# Arabidopsis thaliana PRF1 (Profilin-1)

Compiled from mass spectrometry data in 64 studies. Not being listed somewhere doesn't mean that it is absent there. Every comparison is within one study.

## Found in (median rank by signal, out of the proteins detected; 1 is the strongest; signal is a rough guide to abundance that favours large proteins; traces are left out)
  root [no. 290 of 4800 (7 studies, 99 to 1200)]
  leaf epidermis (Arabidopsis thaliana with Fusarium graminearum) [no. 530 of 3600 (1 study)]
  whole plant [no. 610 of 4600 (4 studies, 430 to 2000)]
  shoot [no. 580 of 4100 (6 studies, 190 to 1700)]
  leaf epidermis [no. 630 of 3700 (1 study)]
  cultured cells [no. 790 of 3500 (3 studies, 550 to 2700)]
  seedling [no. 860 of 3800 (19 studies, middle half 460 to 1100)]
  leaf [no. 710 of 2600 (14 studies, middle half 530 to 1100)]
  rosette [no. 720 of 2500 (5 studies, 510 to 1100)]
  seedling (Arabidopsis thaliana with Actinacidiphila bryophytorum) [no. 810 of 2400 (1 study)]
  seedling (Arabidopsis thaliana with Actinacidiphila cocklensis) [no. 880 of 2400 (1 study)]
  seed [no. 720 of 1400 (3 studies, 640 to 840)]
  cell suspension culture [no. 1400 of 4800 (1 study)]
  leaf trichomes [no. 630 of 940 (1 study)]
  mature pollen [no. 1800 of 3700 (1 study)]

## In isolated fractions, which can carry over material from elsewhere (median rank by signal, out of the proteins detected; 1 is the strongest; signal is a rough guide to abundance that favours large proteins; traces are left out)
  hypocotyl, cytosol [no. 66 of 2900 (1 study)]
  cell suspension culture, soluble fraction [no. 120 of 6000 (1 study)]
  seedling, heat-stable proteome [no. 170 of 650 (1 study)]
  hypocotyl, membranes [no. 200 of 910 (1 study)]
  leaf apoplast, apoplastic fluid [no. 400 of 1800 (1 study)]
  leaf apoplast, apoplastic fluid (Arabidopsis thaliana with Albugo laibachii) [no. 440 of 2000 (1 study)]
  cotyledon, soluble fraction [no. 470 of 1800 (1 study)]
  leaf apoplast, apoplastic fluid (Arabidopsis thaliana with Albugo candida) [no. 530 of 2000 (1 study)]
  cultured cells, clathrin-coated vesicles [no. 810 of 3400 (1 study)]

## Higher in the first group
  72 h vs 48 h after imbibition, in seeds of Arabidopsis thaliana Col-0: 2.2× (n=3)
  imbibed (48 h) vs after-ripened seeds, monosomal fraction, in seeds of Arabidopsis thaliana accession Cvi-0: 2.5× (n=3)
  Cvi-0 vs Col-0, imbibed seeds, monosomal fraction, in seeds of Arabidopsis thaliana accession Cvi-0 vs seeds of Arabidopsis thaliana accession Col-0: 2× (n=3)

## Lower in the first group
  phosphite vs phosphate-starved, in Arabidopsis thaliana suspension cell cultures: 1.5× (n=4)
  24 h white light vs 0 h (etiolated), in whole seedlings of Arabidopsis thaliana Col-0 grown 3 days in the dark: 1.5× (n=3)
  48 h white light vs 0 h (etiolated), in whole seedlings of Arabidopsis thaliana Col-0 grown 3 days in the dark: 1.6× (n=3)
  72 h white light vs 0 h (etiolated), in whole seedlings of Arabidopsis thaliana Col-0 grown 3 days in the dark: 1.9× (n=3)
  96 h white light vs 0 h (etiolated), in whole seedlings of Arabidopsis thaliana Col-0 grown 3 days in the dark: 2× (n=3)

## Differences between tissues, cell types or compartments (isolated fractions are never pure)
  purified trichomes vs trichome-depleted leaf, in Arabidopsis thaliana: 4.6× lower (n=4)